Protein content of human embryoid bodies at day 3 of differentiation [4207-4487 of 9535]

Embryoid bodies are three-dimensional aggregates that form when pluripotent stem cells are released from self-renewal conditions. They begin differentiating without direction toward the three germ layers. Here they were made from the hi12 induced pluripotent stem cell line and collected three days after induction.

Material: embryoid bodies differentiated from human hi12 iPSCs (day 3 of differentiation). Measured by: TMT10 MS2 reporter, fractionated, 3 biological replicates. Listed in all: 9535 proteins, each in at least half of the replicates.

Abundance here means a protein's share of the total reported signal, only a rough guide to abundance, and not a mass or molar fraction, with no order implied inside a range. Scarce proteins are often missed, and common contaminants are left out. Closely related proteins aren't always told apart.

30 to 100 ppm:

| Gene | Protein id | Protein |
| --- | --- | --- |
| AAMDC | Q9H7C9 | Mth938 domain-containing protein |
| AAR2 | Q9Y312 | Protein AAR2 homolog |
| AASDH | Q4L235 | Beta-alanine-activating enzyme |
| ABRAXAS1 | Q6UWZ7 | BRCA1-A complex subunit Abraxas 1 |
| ACAD11 | Q709F0 | Acyl-CoA dehydrogenase family member 11 |
| ACBD6 | Q9BR61 | Acyl-CoA-binding domain-containing protein 6 |
| ACOT8 | O14734 | Acyl-coenzyme A thioesterase 8 |
| ACTR5 | Q9H9F9 | Actin-related protein 5 |
| AGPAT4 | Q9NRZ5 | 1-acyl-sn-glycerol-3-phosphate acyltransferase delta |
| AGPAT5 | Q9NUQ2 | 1-acyl-sn-glycerol-3-phosphate acyltransferase epsilon |
| ALG13 | Q9NP73 | UDP-N-acetylglucosamine transferase subunit ALG13 |
| ALKBH5 | Q6P6C2 | RNA demethylase ALKBH5 |
| ANKRD11 | Q6UB99 | Ankyrin repeat domain-containing protein 11 |
| ANO6 | Q4KMQ2 | Anoctamin-6 |
| AP1S2 | A6NH01 | AP complex subunit sigma |
| AP2S1 | P53680 | AP-2 complex subunit sigma |
| APOBEC3C | Q9NRW3 | DNA dC->dU-editing enzyme APOBEC-3C |
| APOL2 | Q9BQE5 | Apolipoprotein L2 |
| APOO | Q9BUR5 | MICOS complex subunit MIC26 |
| ARAF | P10398 | Serine/threonine-protein kinase A-Raf |
| ARAP3 | Q8WWN8 | Arf-GAP with Rho-GAP domain, ANK repeat and PH domain-containing protein 3 |
| ARF6 | P62330 | ADP-ribosylation factor 6 |
| ARID4A | P29374 | AT-rich interactive domain-containing protein 4A |
| ARL5B | Q96KC2 | ADP-ribosylation factor-like protein 5B |
| ATP5F1E/ATP5F1EP2 | P56381 | ATP synthase F(1) complex subunit epsilon, mitochondrial |
| ATP5MK | Q96IX5 | ATP synthase F(0) complex subunit k, mitochondrial |
| AVEN | Q9NQS1 | Cell death regulator Aven |
| BANP | Q8N9N5 | Protein BANP |
| BARD1 | Q99728 | BRCA1-associated RING domain protein 1 |
| BECN1 | Q14457 | Beclin-1 |
| BRPF1 | P55201 | Peregrin |
| BRPF3 | Q9ULD4 | Bromodomain and PHD finger-containing protein 3 |
| BTBD2 | Q9BX70 | BTB/POZ domain-containing protein 2 |
| C1orf198 | Q9H425 | Uncharacterized protein C1orf198 |
| CACNA2D2 | Q9NY47 | Voltage-dependent calcium channel subunit alpha-2/delta-2 |
| CACTIN | Q8WUQ7 | Splicing factor Cactin |
| CAMK2G | Q13555 | Calcium/calmodulin-dependent protein kinase type II subunit gamma |
| CAMLG | P49069 | Guided entry of tail-anchored proteins factor CAMLG |
| CAND2 | O75155 | Cullin-associated NEDD8-dissociated protein 2 |
| CAPN5 | O15484 | Calpain-5 |
| CAPN7 | Q9Y6W3 | Calpain-7 |
| CC2D1B | Q5T0F9 | Coiled-coil and C2 domain-containing protein 1B |
| CCDC77 | Q9BR77 | Coiled-coil domain-containing protein 77 |
| CCNT1 | O60563 | Cyclin-T1 |
| CDK17 | Q00537 | Cyclin-dependent kinase 17 |
| CEP192 | Q8TEP8 | Centrosomal protein of 192 kDa |
| CEP350 | Q5VT06 | Centrosome-associated protein 350 |
| CERS5 | Q8N5B7 | Ceramide synthase 5 |
| CHPF | Q8IZ52 | Chondroitin sulfate synthase 2 |
| CHST14 | Q8NCH0 | Carbohydrate sulfotransferase 14 |
| CLPTM1L | Q96KA5 | Lipid scramblase CLPTM1L |
| CNMD | O75829 | Leukocyte cell-derived chemotaxin 1 |
| CNTN1 | Q12860 | Contactin-1 |
| COMT | P21964 | Catechol O-methyltransferase |
| COPS6 | Q7L5N1 | COP9 signalosome complex subunit 6 |
| COQ5 | Q5HYK3 | 2-methoxy-6-polyprenyl-1,4-benzoquinol methylase, mitochondrial |
| COX6B1 | P14854 | Cytochrome c oxidase subunit 6B1 |
| COX7A2L | O14548 | Cytochrome c oxidase subunit 7A2-like, mitochondrial |
| CPNE2 | Q96FN4 | Copine-2 |
| CTH | P32929 | Cystathionine gamma-lyase |
| CTSZ | Q9UBR2 | Cathepsin Z |
| CYTH2 | Q99418 | Cytohesin-2 |
| DCAF11 | Q8TEB1 | DDB1- and CUL4-associated factor 11 |
| DCP2 | Q8IU60 | m7GpppN-mRNA hydrolase |
| DDX49 | Q9Y6V7 | Probable ATP-dependent RNA helicase DDX49 |
| DNAJB14 | Q8TBM8 | DnaJ homolog subfamily B member 14 |
| DNAJC1 | Q96KC8 | DnaJ homolog subfamily C member 1 |
| DOCK4 | Q8N1I0 | Dedicator of cytokinesis protein 4 |
| DOCK5 | Q9H7D0 | Dedicator of cytokinesis protein 5 |
| DUS1L | Q6P1R4 | tRNA-dihydrouridine(16/17) synthase [NAD(P)(+)]-like |
| DUSP3 | P51452 | Dual specificity protein phosphatase 3 |
| EAPP | Q56P03 | E2F-associated phosphoprotein |
| EGFL7 | Q9UHF1 | Epidermal growth factor-like protein 7 |
| ELL | P55199 | RNA polymerase II elongation factor ELL |
| EML1 | O00423 | Echinoderm microtubule-associated protein-like 1 |
| ERBIN | Q96RT1 | Erbin |
| ESS2 | Q96DF8 | Splicing factor ESS-2 homolog |
| ETNK1 | Q9HBU6 | Ethanolamine kinase 1 |
| EYA3 | Q99504 | Protein phosphatase EYA3 |
| FAM169A | Q9Y6X4 | Soluble lamin-associated protein of 75 kDa |
| FBN3 | Q75N90 | Fibrillin-3 |
| FBXL6 | Q8N531 | F-box/LRR-repeat protein 6 |
| FBXO11 | Q86XK2 | F-box only protein 11 |
| FBXO2 | Q9UK22 | F-box only protein 2 |
| FCF1 | Q9Y324 | rRNA-processing protein FCF1 homolog |
| FGF2 | P09038 | Fibroblast growth factor 2 |
| FOXK2 | Q01167 | Forkhead box protein K2 |
| FUT8 | Q9BYC5 | Alpha-(1,6)-fucosyltransferase |
| FYCO1 | Q9BQS8 | FYVE and coiled-coil domain-containing protein 1 |
| GATAD1 | Q8WUU5 | GATA zinc finger domain-containing protein 1 |
| GCSH | P23434 | Glycine cleavage system H protein, mitochondrial |
| GM2A | P17900 | Ganglioside GM2 activator |
| GNPTAB | Q3T906 | N-acetylglucosamine-1-phosphotransferase subunits alpha/beta |
| GOLPH3L | Q9H4A5 | Golgi phosphoprotein 3-like |
| GOSR1 | E9PCW1 | Golgi SNAP receptor complex member 1 |
| GPC3 | P51654 | Glypican-3 |
| GPRASP2 | Q96D09 | G-protein coupled receptor-associated sorting protein 2 |
| GPRIN1 | Q7Z2K8 | G protein-regulated inducer of neurite outgrowth 1 |
| GRN | P28799 | Progranulin |
| GTSE1 | Q9NYZ3 | G2 and S phase-expressed protein 1 |
| H1-0 | P07305 | Histone H1.0 |
| HAUS2 | Q9NVX0 | HAUS augmin-like complex subunit 2 |
| HELB | Q8NG08 | DNA helicase B |
| HIF1AN | Q9NWT6 | Hypoxia-inducible factor 1-alpha inhibitor |
| HIP1R | O75146 | Huntingtin-interacting protein 1-related protein |
| HJURP | Q8NCD3 | Holliday junction recognition protein |
| HMGA2 | P52926 | High mobility group protein HMGI-C |
| HMGXB4 | Q9UGU5 | HMG domain-containing protein 4 |
| HOOK3 | Q86VS8 | Protein Hook homolog 3 |
| IGSF1 | Q8N6C5 | Immunoglobulin superfamily member 1 |
| INA | Q16352 | Alpha-internexin |
| IQCB1 | Q15051 | IQ calmodulin-binding motif-containing protein 1 |
| IRF3 | Q14653 | Interferon regulatory factor 3 |
| ITGA7 | Q13683 | Integrin alpha-7 |
| KCTD15 | Q96SI1 | BTB/POZ domain-containing protein KCTD15 |
| KDSR | Q06136 | 3-ketodihydrosphingosine reductase |
| KIAA2013 | Q8IYS2 | Uncharacterized protein KIAA2013 |
| KMT2C | Q8NEZ4 | Histone-lysine N-methyltransferase 2C |
| LARGE2 | Q8N3Y3 | Xylosyl- and glucuronyltransferase LARGE2 |
| LGMN | Q99538 | Legumain |
| LIPA | P38571 | Lysosomal acid lipase/cholesteryl ester hydrolase |
| LRRC57 | Q8N9N7 | Leucine-rich repeat-containing protein 57 |
| LSM8 | O95777 | U6 snRNA-associated Sm-like protein LSm8 |
| M6PR | P20645 | Cation-dependent mannose-6-phosphate receptor |
| MAEA | Q7L5Y9 | E3 ubiquitin-protein transferase MAEA |
| MAU2 | Q9Y6X3 | MAU2 chromatid cohesion factor homolog |
| MBD1 | Q9UIS9 | Methyl-CpG-binding domain protein 1 |
| MBD4 | O95243 | Methyl-CpG-binding domain protein 4 |
| MBTD1 | Q05BQ5 | MBT domain-containing protein 1 |
| MCAT | Q8IVS2 | Malonyl-CoA-acyl carrier protein transacylase, mitochondrial |
| MCC | P23508 | Colorectal mutant cancer protein |
| MCM10 | Q7L590 | Protein MCM10 homolog |
| ME1 | P48163 | NADP-dependent malic enzyme |
| MECP2 | P51608 | Methyl-CpG-binding protein 2 |
| MED27 | Q6P2C8 | Mediator of RNA polymerase II transcription subunit 27 |
| MED6 | O75586 | Mediator of RNA polymerase II transcription subunit 6 |
| MED8 | Q96G25 | Mediator of RNA polymerase II transcription subunit 8 |
| METTL26 | Q96S19 | Methyltransferase-like 26 |
| MGAT2 | Q10469 | Alpha-1,6-mannosyl-glycoprotein 2-beta-N-acetylglucosaminyltransferase |
| MIF4GD | A9UHW6 | MIF4G domain-containing protein |
| MKRN2 | Q9H000 | E3 ubiquitin-protein ligase makorin-2 |
| MOCS3 | O95396 | Adenylyltransferase and sulfurtransferase MOCS3 |
| MPI | P34949 | Mannose-6-phosphate isomerase |
| MRPL20 | Q9BYC9 | Large ribosomal subunit protein bL20m |
| MRPL43 | Q8N983 | Large ribosomal subunit protein mL43 |
| MRPL48 | Q96GC5 | Large ribosomal subunit protein mL48 |
| MRPS16 | Q9Y3D3 | Small ribosomal subunit protein bS16m |
| MRPS18A | Q9NVS2 | Large ribosomal subunit protein mL66 |
| MTERF4 | Q7Z6M4 | Transcription termination factor 4, mitochondrial |
| MTMR9 | Q96QG7 | Myotubularin-related protein 9 |
| MYD88 | Q99836 | Myeloid differentiation primary response protein MyD88 |
| NAGA | P17050 | Alpha-N-acetylgalactosaminidase |
| NARS2 | Q96I59 | Asparaginyl-tRNA synthetase |
| NDEL1 | Q9GZM8 | Nuclear distribution protein nudE-like 1 |
| NDUFA13 | Q9P0J0 | NADH dehydrogenase [ubiquinone] 1 alpha subcomplex subunit 13 |
| NDUFA4 | O00483 | Cytochrome c oxidase subunit NDUFA4 |
| NDUFS5 | O43920 | NADH dehydrogenase [ubiquinone] iron-sulfur protein 5 |
| NEK4 | P51957 | Serine/threonine-protein kinase Nek4 |
| NOCT | Q9UK39 | Nocturnin |
| NOL9 | Q5SY16 | Polynucleotide 5'-hydroxyl-kinase NOL9 |
| NTHL1 | P78549 | Endonuclease III-like protein 1 |
| NUBP1 | P53384 | Cytosolic Fe-S cluster assembly factor NUBP1 |
| NUDCD2 | Q8WVJ2 | NudC domain-containing protein 2 |
| NUFIP1 | Q9UHK0 | FMR1-interacting protein NUFIP1 |
| NUP42 | O15504 | Nucleoporin NUP42 |
| ODR4 | Q5SWX8 | Protein odr-4 homolog |
| OGDHL | Q9ULD0 | 2-oxoglutarate dehydrogenase-like, mitochondrial |
| OPTN | Q96CV9 | Optineurin |
| OSBPL2 | Q9H1P3 | Oxysterol-binding protein-related protein 2 |
| OTUD6B | Q8N6M0 | Deubiquitinase OTUD6B |
| OTX2 | P32243 | Homeobox protein OTX2 |
| PAFAH1B2 | P68402 | Platelet-activating factor acetylhydrolase IB subunit alpha2 |
| PANK1 | Q8TE04 | Pantothenate kinase 1 |
| PARD6B | Q9BYG5 | Partitioning defective 6 homolog beta |
| PBK | Q96KB5 | Lymphokine-activated killer T-cell-originated protein kinase |
| PDP1 | Q9P0J1 | [Pyruvate dehydrogenase [acetyl-transferring]]-phosphatase 1, mitochondrial |
| PHLPP1 | O60346 | PH domain leucine-rich repeat-containing protein phosphatase 1 |
| PIAS2 | O75928 | E3 SUMO-protein ligase PIAS2 |
| PLBD1 | Q6P4A8 | Phospholipase B-like 1 |
| PLEKHO2 | Q8TD55 | Pleckstrin homology domain-containing family O member 2 |
| POLG2 | Q9UHN1 | DNA polymerase subunit gamma-2 |
| POLR2J | P52435 | DNA-directed RNA polymerase II subunit RPB11-a |
| POLR2L | P62875 | DNA-directed RNA polymerases I, II, and III subunit RPABC5 |
| POLR3F | Q9H1D9 | DNA-directed RNA polymerase III subunit RPC6 |
| PON2 | Q15165 | Serum paraoxonase/arylesterase 2 |
| PPOX | P50336 | Protoporphyrinogen oxidase |
| PRAG1 | Q86YV5 | Inactive tyrosine-protein kinase PRAG1 |
| PREB | Q9HCU5 | Guanine nucleotide-exchange factor SEC12 |
| PRTFDC1 | Q9NRG1 | Phosphoribosyltransferase domain-containing protein 1 |
| PSD3 | Q9NYI0 | PH and SEC7 domain-containing protein 3 |
| PSMF1 | Q92530 | Proteasome inhibitor PI31 subunit |
| PTBP3 | O95758 | Polypyrimidine tract-binding protein 3 |
| PTER | Q96BW5 | N-acetyltaurine hydrolase |
| RAB17 | Q9H0T7 | Ras-related protein Rab-17 |
| RAB4A | P20338 | Ras-related protein Rab-4A |
| RABL3 | Q5HYI8 | Rab-like protein 3 |
| RAD17 | O75943 | Cell cycle checkpoint protein RAD17 |
| RALGPS2 | Q86X27 | Ras-specific guanine nucleotide-releasing factor RalGPS2 |
| RAPGEF1 | Q13905 | Rap guanine nucleotide exchange factor 1 |
| RASA3 | Q14644 | Ras GTPase-activating protein 3 |
| RBM46 | Q8TBY0 | Probable RNA-binding protein 46 |
| RESF1 | Q9HCM1 | Retroelement silencing factor 1 |
| REST | Q13127 | RE1-silencing transcription factor |
| RFX1 | P22670 | MHC class II regulatory factor RFX1 |
| RHOG | P84095 | Rho-related GTP-binding protein RhoG |
| RIOX2 | Q8IUF8 | Ribosomal oxygenase 2 |
| RMDN1 | Q96DB5 | Regulator of microtubule dynamics protein 1 |
| RNF113A | O15541 | E3 ubiquitin-protein ligase RNF113A |
| RNF34 | Q969K3 | E3 ubiquitin-protein ligase RNF34 |
| RPA3 | P35244 | Replication protein A 14 kDa subunit |
| RPUSD3 | Q6P087 | Mitochondrial mRNA pseudouridine synthase RPUSD3 |
| RSBN1 | Q5VWQ0 | Lysine-specific demethylase 9 |
| RUFY3 | Q7L099 | Protein RUFY3 |
| RXRB | P28702 | Retinoic acid receptor RXR-beta |
| SAMD4B | Q5PRF9 | Protein Smaug homolog 2 |
| SASH1 | O94885 | SAM and SH3 domain-containing protein 1 |
| SBF1 | O95248 | Myotubularin-related protein 5 |
| SCO1 | O75880 | Protein SCO1 homolog, mitochondrial |
| SEMA4B | Q9NPR2 | Semaphorin-4B |
| SEPHS2 | Q99611 | Selenide, water dikinase 2 |
| SFRP1 | Q8N474 | Secreted frizzled-related protein 1 |
| SGF29 | Q96ES7 | SAGA-associated factor 29 |
| SH2D4A | Q9H788 | SH2 domain-containing protein 4A |
| SLC12A4 | Q9UP95 | Solute carrier family 12 member 4 |
| SMAD1 | Q15797 | Mothers against decapentaplegic homolog 1 |
| SMCR8 | Q8TEV9 | Guanine nucleotide exchange protein SMCR8 |
| SMG5 | Q9UPR3 | Nonsense-mediated mRNA decay factor SMG5 |
| SMTN | P53814 | Smoothelin |
| SMYD5 | Q6GMV2 | Protein-lysine N-trimethyltransferase SMYD5 |
| SNX30 | Q5VWJ9 | Sorting nexin-30 |
| SOS1 | Q07889 | Son of sevenless homolog 1 |
| SPC25 | Q9HBM1 | Kinetochore protein Spc25 |
| SPINT2 | O43291 | Kunitz-type protease inhibitor 2 |
| SRC | P12931 | Proto-oncogene tyrosine-protein kinase Src |
| STARD7 | Q9NQZ5 | StAR-related lipid transfer protein 7, mitochondrial |
| STK38L | Q9Y2H1 | Serine/threonine-protein kinase 38-like |
| STX12 | Q86Y82 | Syntaxin-12 |
| TARBP2 | Q15633 | RISC-loading complex subunit TARBP2 |
| TBC1D23 | Q9NUY8 | TBC1 domain family member 23 |
| TBC1D24 | Q9ULP9 | TBC1 domain family member 24 |
| TCEAL4 | Q96EI5 | Transcription elongation factor A protein-like 4 |
| TCF7L2 | A0A0A0MTL7 | Transcription factor 7 like 2 |
| TFCP2 | Q12800 | Alpha-globin transcription factor CP2 |
| TGIF1 | Q15583 | Homeobox protein TGIF1 |
| THUMPD2 | Q9BTF0 | U6 snRNA (guanine-N(2))-methyltransferase THUMPD2 |
| TOP3B | O95985 | DNA topoisomerase 3-beta-1 |
| TOX4 | O94842 | TOX high mobility group box family member 4 |
| TRAPPC10 | P48553 | Trafficking protein particle complex subunit 10 |
| TRAPPC13 | A5PLN9 | Trafficking protein particle complex subunit 13 |
| TRAPPC2L | Q9UL33 | Trafficking protein particle complex subunit 2-like protein |
| TRAPPC4 | Q9Y296 | Trafficking protein particle complex subunit 4 |
| TRERF1 | Q96PN7 | Transcriptional-regulating factor 1 |
| TRIT1 | Q9H3H1 | tRNA dimethylallyltransferase |
| TRMT11 | Q7Z4G4 | tRNA (guanine(10)-N(2))-methyltransferase TRMT11 |
| TRMT13 | Q9NUP7 | tRNA:m(4)X modification enzyme TRM13 homolog |
| TSPAN6 | O43657 | Tetraspanin-6 |
| TSTD1 | Q8NFU3 | Thiosulfate:glutathione sulfurtransferase |
| TTC21B | Q7Z4L5 | Tetratricopeptide repeat protein 21B |
| TTI2 | Q6NXR4 | TELO2-interacting protein 2 |
| UBE2Q1 | Q7Z7E8 | Ubiquitin-conjugating enzyme E2 Q1 |
| UBXN1 | Q04323 | UBX domain-containing protein 1 |
| UQCR10 | Q9UDW1 | Cytochrome b-c1 complex subunit 9 |
| USP37 | Q86T82 | Ubiquitin carboxyl-terminal hydrolase 37 |
| VEZT | Q9HBM0 | Vezatin |
| VPS26B | Q4G0F5 | Vacuolar protein sorting-associated protein 26B |
| WDR4 | P57081 | tRNA (guanine-N(7)-)-methyltransferase non-catalytic subunit WDR4 |
| WDR41 | Q9HAD4 | WD repeat-containing protein 41 |
| WDR91 | A4D1P6 | WD repeat-containing protein 91 |
| XPO6 | Q96QU8 | Exportin-6 |
| XXYLT1 | Q8NBI6 | Xyloside xylosyltransferase 1 |
| YBX3 | P16989 | Y-box-binding protein 3 |
| YEATS2 | Q9ULM3 | YEATS domain-containing protein 2 |
| YJU2 | Q9BW85 | Splicing factor YJU2 |
| ZDHHC17 | Q8IUH5 | Palmitoyltransferase ZDHHC17 |
| ZFYVE19 | Q96K21 | Abscission/NoCut checkpoint regulator |
| ZNF219 | Q9P2Y4 | Zinc finger protein 219 |
| ZNF761 | Q86XN6 | Zinc finger protein 761 |
| ZNF770 | Q6IQ21 | Zinc finger protein 770 |
| ZNF830 | Q96NB3 | Zinc finger protein 830 |
| ZNF90 | Q03938 | Zinc finger protein 90 |
| ZNF91 | Q05481 | Zinc finger protein 91 |